Title: Chlorocebus sabaeus SACM1L SAC1 like phosphatidylinositide phosphatase

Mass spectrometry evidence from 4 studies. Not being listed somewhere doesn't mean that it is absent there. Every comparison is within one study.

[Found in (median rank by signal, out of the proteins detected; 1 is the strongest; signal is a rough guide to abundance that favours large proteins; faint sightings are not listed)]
- Vero E6 cells [#860 of 5100 (2 studies, 540 to 1200)]
- Vero E6 cells (Chlorocebus sabaeus with Severe acute respiratory syndrome coronavirus 2) [#1300 of 4400 (3 studies, 1000 to 1500)]
- COS-7 cells [#2600 of 7900 (1 study)]